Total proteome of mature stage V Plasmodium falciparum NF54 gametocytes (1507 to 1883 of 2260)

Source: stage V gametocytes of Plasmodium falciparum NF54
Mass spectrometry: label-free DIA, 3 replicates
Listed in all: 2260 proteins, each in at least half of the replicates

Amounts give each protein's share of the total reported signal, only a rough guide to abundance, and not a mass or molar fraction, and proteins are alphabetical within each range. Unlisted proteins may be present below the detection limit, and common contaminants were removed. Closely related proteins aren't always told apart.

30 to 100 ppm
FP2A/FP2B (Falcipain-2a)
MyoA (Myosin-A)
NCR1 (Niemann-Pick type C1-related protein)
PF3D7_0104200 (StAR-related lipid transfer protein)
PF3D7_0111300 (P-loop containing nucleoside triphosphate hydrolase, putative)
PF3D7_0209200 (Exosome complex component MTR3, putative)
PF3D7_0303300 (DNA-directed RNA polymerases I, II, and III subunit RPABC2, putative)
PF3D7_0305200 (GRIP and coiled-coil domain-containing protein)
PF3D7_0307500 (Spindle and kinetochore-associated protein 2)
PF3D7_0318900 (DUF1682 domain-containing protein)
PF3D7_0322400 (Regulator of initiation factor 2 (eIF2))
PF3D7_0402100 (PRESAN domain-containing protein)
PF3D7_0414500 (RNA-binding protein, putative)
PF3D7_0415500 (Nuclear cap-binding protein subunit 2)
PF3D7_0416200 (Uncharacterized protein)
PF3D7_0509200 (Leucine-rich repeat protein)
PF3D7_0509300 (Uncharacterized protein)
PF3D7_0527600 (DNA polymerase delta subunit 3)
PF3D7_0605300 (Aurora kinase)
PF3D7_0607600 (Spindle assembly abnormal protein 6, putative)
PF3D7_0611400 (SWIB/MDM2 domain-containing protein)
PF3D7_0624900 (GAS8-like protein, putative)
PF3D7_0630500 (Ribosome biogenesis protein YTM1, putative)
PF3D7_0705300 (Origin recognition complex subunit 2)
PF3D7_0714400 (Calmodulin, putative)
PF3D7_0718000 (Dynein heavy chain, putative)
PF3D7_0728600 (RING zinc finger protein, putative)
PF3D7_0729800 (Dynein light chain, putative)
PF3D7_0730200 (AP complex subunit beta)
PF3D7_0730800.1 (Uncharacterized protein)
PF3D7_0801000 (PRESAN domain-containing protein)
PF3D7_0819800 (Uncharacterized protein)
PF3D7_0820500 (Protein transport protein YIF1, putative)
PF3D7_0821000 (Dynamin_N domain-containing protein)
PF3D7_0822800 (U5 small nuclear ribonucleoprotein 40 kDa protein, putative)
PF3D7_0829100 (Coiled-coil domain-containing protein 124, putative)
PF3D7_0904100 (AP-4 complex subunit epsilon, putative)
PF3D7_0904700 (Bacterial histone-like protein)
PF3D7_0904900 (Copper-transporting ATPase)
PF3D7_0911800 (Uncharacterized protein)
PF3D7_0916800 (Uncharacterized protein)
PF3D7_0923500 (Cyclin-dependent kinases regulatory subunit)
PF3D7_0924700 (Splicing factor 3A subunit 3, putative)
PF3D7_0930200 (Leucine-rich repeat protein)
PF3D7_1008800 (Nucleolar protein 5, putative)
PF3D7_1012700 (Protein-serine/threonine phosphatase)
PF3D7_1014000 (GDP-L-fucose synthase)
PF3D7_1029900 (ORC3_N domain-containing protein)
PF3D7_1033600 (Pre-mRNA-splicing factor CEF1, putative)
PF3D7_1102600 (Pv-fam-d protein)
PF3D7_1107100 (Nucleic acid binding protein, putative)
PF3D7_1107200 (Intu_longin_1 domain-containing protein)
PF3D7_1114200 (GTPase-activating protein, putative)
PF3D7_1117000 (Major facilitator superfamily domain-containing protein)
PF3D7_1123100 (Calcium-dependent protein kinase 7)
PF3D7_1131200 (Uncharacterized protein)
PF3D7_1133400 (Apical membrane antigen 1)
PF3D7_1134500 (GPI inositol-deacylase)
PF3D7_1146000 (Ribosome assembly protein 4, putative)
PF3D7_1148700 (PRESAN domain-containing protein)
PF3D7_1203400 (Major facilitator superfamily domain-containing protein, putative)
PF3D7_1226900 (Parasitophorous vacuolar protein 2)
PF3D7_1230400 (ATP-dependent protease subunit ClpQ)
PF3D7_1234000 (Thioredoxin domain-containing protein)
PF3D7_1241200 (Uncharacterized protein)
PF3D7_1241900 (Tetratricopeptide repeat protein, putative)
PF3D7_1246700 (Pyrid_ox_like domain-containing protein)
PF3D7_1249100 (THUMP domain-containing protein)
PF3D7_1309300 (U4/U6 small nuclear ribonucleoprotein PRP3, putative)
PF3D7_1314800 (Ubiquitin-like protein, putative)
PF3D7_1315400 (Zinc finger (CCCH type) protein, putative)
PF3D7_1319100 (Ubiquitin carboxyl-terminal hydrolase MINDY, putative)
PF3D7_1320000 (Golgi protein 1)
PF3D7_1327800 (Ribose-phosphate pyrophosphokinase, putative)
PF3D7_1327900 (Uncharacterized protein)
PF3D7_1348000 (Uncharacterized protein)
PF3D7_1355800 (Splicing factor subunit)
PF3D7_1357500 (DNA helicase, putative)
PF3D7_1359100 (Riboflavin kinase)
PF3D7_1364500 (Exosome complex component RRP45, putative)
PF3D7_1367200 (CLAMP domain-containing protein, putative)
PF3D7_1409000 (WD repeat-containing protein, putative)
PF3D7_1415400 (Btz domain-containing protein)
PF3D7_1421500 (Mitochondrial import inner membrane translocase subunit TIM8, putative)
PF3D7_1422600 (Uncharacterized protein)
PF3D7_1427500 (DNA mismatch repair protein MSH2, putative)
PF3D7_1448600 (SNARE protein, putative)
PF3D7_1459600 (ENTH domain-containing protein)
PF3D7_1468100 (Kelch domain-containing protein, putative)
PF3D7_1473700 (Nucleoporin NUP116/NSP116, putative)
RhopH3 (High molecular weight rhoptry protein 3)

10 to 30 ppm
APN1 (Apurinic-apyrimidinic endonuclease 1)
CDPK2 (Calcium-dependent protein kinase 2)
ORC1 (Origin recognition complex subunit 1)
ORC5 (Origin recognition complex subunit 5)
PF07_0047 (Putative cell division cycle ATPase)
PF14_0322 (Queuine tRNA-ribosyltransferase-like protein)
PF3D7_0104700 (Major facilitator superfamily-related transporter, putative)
PF3D7_0204000 (Condensin-2 complex subunit H2, putative)
PF3D7_0205300 (Uncharacterized protein)
PF3D7_0205400 (PCI domain-containing protein, putative)
PF3D7_0206200 (Pantothenate transporter)
PF3D7_0209100 (Patatin-like phospholipase, putative)
PF3D7_0213500 (Tetratricopeptide repeat protein, putative)
PF3D7_0215600 (Uncharacterized protein)
PF3D7_0216000 (DEAD/DEAH box helicase, putative)
PF3D7_0300100 (Erythrocyte membrane protein 1, PfEMP1)
PF3D7_0302000 (Pre-mRNA-splicing factor PRP46, putative)
PF3D7_0303600 (Plasmoredoxin)
PF3D7_0303800 (IBR domain protein, putative)
PF3D7_0306700 (ER membrane protein complex subunit 5, putative)
PF3D7_0307300 (Microtubule-associated protein RP/EB family, putative)
PF3D7_0307900 (Uncharacterized protein)
PF3D7_0308600 (Pre-mRNA-processing factor 19)
PF3D7_0308900 (Splicing factor 3B subunit 1, putative)
PF3D7_0310800 (Uncharacterized protein)
PF3D7_0312500 (Major facilitator superfamily-related transporter, putative)
PF3D7_0314100.1 (Vesicle transport v-SNARE protein, putative)
PF3D7_0315300 (Uncharacterized protein)
PF3D7_0315700 (Uncharacterized protein)
PF3D7_0316900 (RING-type E3 ubiquitin transferase)
PF3D7_0319000 (P-type ATPase, putative)
PF3D7_0323100 (Rab-GAP TBC domain-containing protein)
PF3D7_0407200 (Aminoacyl-tRNA hydrolase)
PF3D7_0409100 (U4/U6 small nuclear ribonucleoprotein PRP31, putative)
PF3D7_0409900 (Actin-like protein, putative)
PF3D7_0410400 (Exosome complex component RRP4)
PF3D7_0412000 (LITAF-like zinc finger protein, putative)
PF3D7_0416900 (Uncharacterized protein)
PF3D7_0419000 (Uncharacterized protein)
PF3D7_0419500 (Uncharacterized protein)
PF3D7_0423200 (BSD-domain protein, putative)
PF3D7_0501400 (Interspersed repeat antigen)
PF3D7_0501500 (Rhoptry-associated protein 3)
PF3D7_0503900 (Phytanoyl-CoA dioxygenase)
PF3D7_0509800 (Phosphatidylinositol 4-kinase)
PF3D7_0510500 (Topoisomerase I)
PF3D7_0511300 (MORN repeat protein, putative)
PF3D7_0512300 (CDK-activating kinase assembly factor MAT1)
PF3D7_0513600 (Deoxyribodipyrimidine photo-lyase, putative)
PF3D7_0514200 (Uncharacterized protein)
PF3D7_0514600 (Ribose-5-phosphate isomerase)
PF3D7_0518500 (ATP-dependent RNA helicase DDX23, putative)
PF3D7_0520500 (Phosphomethylpyrimidine kinase, putative)
PF3D7_0523300 (Cytochrome c oxidase subunit ApiCOX18, putative)
PF3D7_0524300 (Uncharacterized protein)
PF3D7_0524600 (50S ribosomal protein L12, apicoplast, putative)
PF3D7_0601900 (Uncharacterized protein)
PF3D7_0602500 (Geranylgeranyl transferase type-2 subunit beta)
PF3D7_0603900 (Uncharacterized protein)
PF3D7_0604000 (Uncharacterized protein)
PF3D7_0606800 (VFT protein)
PF3D7_0614400 (Pre-mRNA-splicing factor CWF7, putative)
PF3D7_0615500 (Cdc2-related protein kinase 5)
PF3D7_0615700 (RNA and export factor binding protein, putative)
PF3D7_0615800 (Conserved oligomeric Golgi complex subunit 4, putative)
PF3D7_0620600 (Uncharacterized protein)
PF3D7_0626200 (Uncharacterized protein)
PF3D7_0627100 (Ankyrin-repeat protein, putative)
PF3D7_0627300 (RING-type E3 ubiquitin transferase)
PF3D7_0702500 (Uncharacterized protein)
PF3D7_0703100 (Cytosolic iron-sulfur assembly component 2, putative)
PF3D7_0704400 (Phosphoinositide-binding protein, putative)
PF3D7_0707700 (RING-type E3 ubiquitin transferase)
PF3D7_0714100 (Cilia- and flagella-associated protein 91)
PF3D7_0714200 (Uncharacterized protein)
PF3D7_0717100 (Macro domain-containing protein)
PF3D7_0717900 (Thioredoxin-like protein)
PF3D7_0719900 (Trs120/TRAPPC9 first Ig-like domain-containing protein)
PF3D7_0720000 (Exosome complex component CSL4, putative)
PF3D7_0720700 (Phosphoinositide-binding protein, putative)
PF3D7_0721100 (Uncharacterized protein)
PF3D7_0722100 (Protein pelota homolog)
PF3D7_0722500 (Pre-mRNA-splicing factor CWC15, putative)
PF3D7_0724200 (Type 2A phosphatase-associated protein 42, putative)
PF3D7_0724500 (Uncharacterized protein)
PF3D7_0724800 (Kelch domain-containing protein, putative)
PF3D7_0725200 (Mago nashi protein homologue, putative)
PF3D7_0726300 (DNA mismatch repair protein PMS1, putative)
PF3D7_0729000 (Signal recognition particle subunit SRP9)
PF3D7_0731600 (Acyl-CoA synthetase)
PF3D7_0804500 (RAVE complex protein Rav1 C-terminal domain-containing protein)
PF3D7_0804800 (Peptidyl-prolyl cis-trans isomerase)
PF3D7_0806300 (Ferlin-like protein, putative)
PF3D7_0807000 (YEATS domain-containing protein, putative)
PF3D7_0807200 (Uncharacterized protein)
PF3D7_0810800 (Hydroxymethyldihydropterin pyrophosphokinase-dihydropteroate synthase)
PF3D7_0811100 (Mitochondrial carrier protein, putative)
PF3D7_0811500 (Histone-arginine methyltransferase CARM1, putative)
PF3D7_0812500 (Peptidylprolyl isomerase)
PF3D7_0814300 (AAA family ATPase, putative)
PF3D7_0816300 (Generative cell specific-1/HAP2 domain-containing protein)
PF3D7_0821600 (Polyribonucleotide 5'-hydroxyl-kinase Clp1, putative)
PF3D7_0822400 (Uncharacterized protein)
PF3D7_0824400 (Nucleoside transporter 2)
PF3D7_0828500 (eIF-2B GDP-GTP exchange factor subunit alpha)
PF3D7_0829000 (CCAAT-box DNA binding protein subunit B)
PF3D7_0830300 (Sporozoite invasion-associated protein 2)
PF3D7_0831200 (DnaJ protein, putative)
PF3D7_0902200 (Serine/threonine protein kinase, FIKK family)
PF3D7_0904600 (Ubiquitin specific protease, putative)
PF3D7_0906300 (Maf-like protein, putative)
PF3D7_0906910 (Tubulin-specific chaperone, putative)
PF3D7_0907300 (Prefoldin-like protein, putative)
PF3D7_0908800 (Mitochondrial carrier protein, putative)
PF3D7_0909800 (Small nuclear ribonucleoprotein Sm D3)
PF3D7_0910700 (Actin-like protein, putative)
PF3D7_0912100 (Zinc finger protein, putative)
PF3D7_0914700 (Major facilitator superfamily-related transporter, putative)
PF3D7_0922700 (Pre-mRNA-splicing factor 18)
PF3D7_0922800 (Uncharacterized protein)
PF3D7_0922900 (3-oxoacyl-[acyl-carrier-protein] reductase)
PF3D7_0928200 (Uncharacterized protein)
PF3D7_0930900 (NifU-like protein, putative)
PF3D7_0934700 (UBX domain-containing protein, putative)
PF3D7_0935200 (Vacuolar protein sorting-associated protein 33, putative)
PF3D7_0936000 (Ring-exported protein 2)
PF3D7_1003300 (N-terminal acetyltransferase A complex catalytic subunit ARD1, putative)
PF3D7_1004400 (RNA-binding protein, putative)
PF3D7_1007700 (AP2 domain transcription factor AP2-I)
PF3D7_1010200 (DNA2/NAM7 helicase, putative)
PF3D7_1014200 (Male gamete fusion factor HAP2, putative)
PF3D7_1015700.1 (Tubulin binding cofactor c, putative)
PF3D7_1016200 (Rab3 GTPase-activating protein non-catalytic subunit, putative)
PF3D7_1017300.1 (Golgi re-assembly stacking protein 1)
PF3D7_1017500 (Myosin essential light chain ELC)
PF3D7_1020300 (Cytoplasmic dynein intermediate chain, putative)
PF3D7_1022600 (Kelch protein K10)
PF3D7_1024400 (Uncharacterized protein)
PF3D7_1025300 (Aspartyl protease)
PF3D7_1026000 (Uncharacterized protein)
PF3D7_1027400 (DNA-directed RNA polymerase II subunit RPB7, putative)
PF3D7_1028400 (Ribosome production factor 2 homolog)
PF3D7_1031600 (GYF domain-containing protein)
PF3D7_1033500 (WD repeat-containing protein 70, putative)
PF3D7_1033900 (Ubiquitin-conjugating enzyme E2, putative)
PF3D7_1103600 (Actin-like protein, putative)
PF3D7_1104200 (Chromatin remodeling protein)
PF3D7_1105600 (Translocon component PTEX88)
PF3D7_1106700 (DNA replication ATP-dependent helicase/nuclease DNA2, putative)
PF3D7_1109200 (Dynein regulatory complex protein 10)
PF3D7_1110200 (Pre-mRNA-processing factor 6, putative)
PF3D7_1110800 (Calmodulin binding protein)
PF3D7_1111300 (Protein transport protein BOS1, putative)
PF3D7_1117800 (DNA mismatch repair protein MLH)
PF3D7_1118400 (Haloacid dehalogenase-like hydrolase, putative)
PF3D7_1119000 (Acyl-CoA-binding protein, putative)
PF3D7_1119300 (Splicing factor U2AF small subunit, putative)
PF3D7_1119400 (HECT-type E3 ubiquitin transferase)
PF3D7_1119500 (AP-4 complex subunit mu, putative)
PF3D7_1119600 (ATP-dependent zinc metalloprotease FTSH, putative)
PF3D7_1121000 (Palmitoyltransferase)
PF3D7_1121100 (Uncharacterized protein)
PF3D7_1121900 (Serine/threonine protein kinase, putative)
PF3D7_1122400 (Uncharacterized protein)
PF3D7_1123200 (Leucine-rich repeat protein)
PF3D7_1125400 (Mitochondrial import inner membrane translocase subunit TIM44, putative)
PF3D7_1126600 (Steryl ester hydrolase, putative)
PF3D7_1127000 (Protein phosphatase, putative)
PF3D7_1127700 (Uncharacterized protein)
PF3D7_1127900 (Uncharacterized protein)
PF3D7_1130500 (Conserved oligomeric Golgi complex subunit 2)
PF3D7_1132900 (Glycine cleavage system H protein)
PF3D7_1135000.1 (PQ-loop repeat-containing protein)
PF3D7_1136800 (DnaJ protein, putative)
PF3D7_1142700 (Methyltransferase, putative)
PF3D7_1143300 (DNA-directed RNA polymerases I and III subunit RPAC1, putative)
PF3D7_1144600 (Transcription initiation factor IIF subunit beta, putative)
PF3D7_1201700 (Uncharacterized protein)
PF3D7_1203300 (TBCC domain-containing protein, putative)
PF3D7_1204000 (Uncharacterized protein)
PF3D7_1206400 (Rhodanese like protein, putative)
PF3D7_1209400 (Probable cytosolic iron-sulfur protein assembly protein CIAO1 homolog)
PF3D7_1209900 (ABC transporter B family member 7, putative)
PF3D7_1210300 (Proteasome assembly chaperone 4)
PF3D7_1210600 (Kelch domain-containing protein)
PF3D7_1212300 (WD repeat-containing protein, putative)
PF3D7_1213200 (Mediator of RNA polymerase II transcription subunit 18, putative)
PF3D7_1214700 (ABM domain-containing protein)
PF3D7_1215100 (SUN domain-containing protein, putative)
PF3D7_1215400 (Uncharacterized protein)
PF3D7_1216900 (DNA-binding chaperone, putative)
PF3D7_1219700 (Raf kinase inhibitor)
PF3D7_1231400 (Amino acid transporter, putative)
PF3D7_1231600 (Pre-mRNA-splicing factor ATP-dependent RNA helicase PRP2, putative)
PF3D7_1237900 (Uncharacterized protein)
PF3D7_1242400 (GAS8-like protein, putative)
PF3D7_1243000 (Syntaxin, Qa-SNARE family)
PF3D7_1243700 (Ubiquitin-conjugating enzyme E2, putative)
PF3D7_1245300 (NEDD8-conjugating enzyme UBC12, putative)
PF3D7_1302200 (Early transcribed membrane protein 13)
PF3D7_1303500 (Sodium/hydrogen exchanger)
PF3D7_1303700 (Tetratricopeptide repeat protein, putative)
PF3D7_1304000 (Condensin complex subunit 2)
PF3D7_1304300 (Uncharacterized protein)
PF3D7_1306700 (Uncharacterized protein)
PF3D7_1307700 (TOM1-like protein, putative)
PF3D7_1309000 (Uncharacterized protein)
PF3D7_1313900 (Ankyrin-repeat protein, putative)
PF3D7_1314700 (Pinin/SDK/MemA domain-containing protein, putative)
PF3D7_1316600 (Choline-phosphate cytidylyltransferase)
PF3D7_1316800 (Protein transport protein SEC20, putative)
PF3D7_1319300 (tRNA (Guanine(26)-N(2))-dimethyltransferase, putative)
PF3D7_1322900 (Uncharacterized protein)
PF3D7_1323600 (Uncharacterized protein)
PF3D7_1326200 (Uncharacterized protein)
PF3D7_1326300 (RNA-binding protein, putative)
PF3D7_1326400 (Translation initiation factor eIF-2B subunit gamma, putative)
PF3D7_1327100 (SUEL-type lectin domain-containing protein)
PF3D7_1329000 (DNA-directed RNA polymerase subunit)
PF3D7_1331800 (60S ribosomal protein L23, putative)
PF3D7_1334100 (Origin recognition complex subunit 1)
PF3D7_1334700 (MSP7-like protein)
PF3D7_1337300 (Exoribonuclease, putative)
PF3D7_1337500 (Uncharacterized protein)
PF3D7_1339900 (ABC transporter B family member 5, putative)
PF3D7_1340500 (DIX domain-containing protein)
PF3D7_1345200 (Rhomboid protease ROM6, putative)
PF3D7_1345400 (Uncharacterized protein)
PF3D7_1349500 (Uncharacterized protein)
PF3D7_1349800 (GPN-loop GTPase 3)
PF3D7_1352700 (Intron-binding protein aquarius, putative)
PF3D7_1355700 (Protein-serine/threonine phosphatase)
PF3D7_1358000 (Patatin-like phospholipase, putative)
PF3D7_1360100 (RNA-binding protein, putative)
PF3D7_1362800 (Uncharacterized protein)
PF3D7_1363500 (CCR4 domain-containing protein 2, putative)
PF3D7_1367600 (Ribosome biogenesis protein MRT4, putative)
PF3D7_1404000 (DNA-directed RNA polymerase II subunit RPB4, putative)
PF3D7_1405900 (RNA-binding protein, putative)
PF3D7_1409600 (Phosphoglycerate mutase)
PF3D7_1409900 (Phosphatidate cytidylyltransferase)
PF3D7_1410300 (WD repeat-containing protein, putative)
PF3D7_1415300 (RNA-binding protein Nova-1, putative)
PF3D7_1419200 (Thioredoxin-like protein, putative)
PF3D7_1421300 (Uncharacterized protein)
PF3D7_1422500 (ERAD-associated E3 ubiquitin-protein ligase HRD1)
PF3D7_1426800 (Uncharacterized protein)
PF3D7_1427600 (Magnesium transporter)
PF3D7_1429500 (Diphthamide biosynthesis protein 2, putative)
PF3D7_1430500 (Arp2/3 complex 34 kDa subunit)
PF3D7_1430700 (Glutamate dehydrogenase)
PF3D7_1432300 (Importin N-terminal domain-containing protein)
PF3D7_1432800 (HP12 protein homolog, putative)
PF3D7_1438600 (Uncharacterized protein)
PF3D7_1441700 (Mitochondrial inner membrane protease ATP23, putative)
PF3D7_1443000 (Serine/threonine protein kinase)
PF3D7_1443700 (Dephospho-CoA kinase, putative)
PF3D7_1443900 (Heat shock protein 90, putative)
PF3D7_1444100 (MSP domain-containing protein)
PF3D7_1444200 (Calmodulin-like protein)
PF3D7_1447200 (Transcription initiation factor IIF subunit alpha)
PF3D7_1450900 (Acetyl-CoA acetyltransferase, putative)
PF3D7_1453100 (Dynactin subunit 4, putative)
PF3D7_1455400 (Hemolysin III)
PF3D7_1455900 (Polyprenol reductase)
PF3D7_1457800 (Uncharacterized protein)
PF3D7_1461100 (Uncharacterized protein)
PF3D7_1461600 (Splicing factor 3B subunit 2, putative)
PF3D7_1462900 (ATPase_AAA_core domain-containing protein)
PF3D7_1464900 (ATP-dependent zinc metalloprotease FTSH, putative)
PF3D7_1467000 (Magnesium transporter, putative)
PF3D7_1468000 (Uncharacterized protein)
PF3D7_1468300 (Leucine-rich repeat protein)
PF3D7_1468800 (Splicing factor U2AF large subunit, putative)
PF3D7_1470100 (Uncharacterized protein)
PF3D7_1472200 (Histone deacetylase, putative)
PF3D7_1472300 (Intimal thickness related receptor IRP domain-containing protein)
PF3D7_1473100 (GTPase-activating protein, putative)
PF3D7_1474500 (Splicing factor 3A subunit 1, putative)
PF3D7_1475700 (Tubulin epsilon chain, putative)
PIP5K (Phosphatidylinositol 4-phosphate 5-kinase)
PK4 (Eukaryotic translation initiation factor 2-alpha kinase PK4)
PMIX (Plasmepsin IX)
PTP7 (EMP1 trafficking protein-7)
TRX2 (Thioredoxin 2)
tufA (Elongation factor Tu, apicoplast)